HexCer 18:0;O2/25:0

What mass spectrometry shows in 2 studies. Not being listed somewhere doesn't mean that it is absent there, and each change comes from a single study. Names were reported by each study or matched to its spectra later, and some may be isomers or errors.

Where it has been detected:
superior frontal white matter (Homo sapiens) — 1 study
superior parietal white matter (Homo sapiens) — 1 study
liver (Mus musculus) — 1 study
liver tumor (Mus musculus) — 1 study